# ITGAL, Integrin subunit alpha L, Sus scrofa

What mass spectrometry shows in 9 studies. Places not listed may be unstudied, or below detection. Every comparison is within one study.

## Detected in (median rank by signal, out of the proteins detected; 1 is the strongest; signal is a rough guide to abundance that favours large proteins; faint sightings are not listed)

peripheral blood mononuclear cells — #320 of 2800 (1 study)
pancreatic ductal organoids — #1300 of 8300 (1 study)
lung — #1100 of 4600 (1 study)
lung — #1300 of 6100 (1 study)
lung lower lobe — #1100 of 3200 (1 study)
lung upper lobe — #1000 of 2900 (1 study)
airway leukocytes — #1200 of 2400 (1 study)
pancreas — #2700 of 6900 (1 study)
right atrium — #2900 of 5200 (1 study)
endometrium — #3000 of 5100 (1 study)
left atrium — #3100 of 5200 (1 study)
left ventricle — #3100 of 5000 (1 study)
right ventricle — #3300 of 5000 (1 study)